## Oryza sativa Protein SGT1 homolog (SGT1)

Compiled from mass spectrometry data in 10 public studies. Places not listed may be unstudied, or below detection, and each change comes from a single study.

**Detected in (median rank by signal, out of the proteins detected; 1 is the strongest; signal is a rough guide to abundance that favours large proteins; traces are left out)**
- leaf — rank 700 of 6800 (6 studies, 320 to 1300)
- seed — rank 720 of 6000 (1 study)
- shoot (Oryza sativa with Rhizoctonia solani) — rank 660 of 4300 (1 study)
- seedling — rank 650 of 4200 (1 study)
- shoot — rank 680 of 4300 (1 study)
- cultured cells — rank 700 of 1900 (1 study)
- leaf (Oryza sativa with Magnaporthe oryzae) — rank 1000 of 2300 (1 study)
- anther — rank 1100 of 2000 (1 study)

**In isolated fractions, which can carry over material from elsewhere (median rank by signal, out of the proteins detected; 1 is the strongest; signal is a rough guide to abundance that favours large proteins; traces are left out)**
- shoot, extracellular vesicles — rank 960 of 3900 (1 study)
- shoot, extracellular vesicles (Oryza sativa with Rhizoctonia solani) — rank 930 of 3300 (1 study)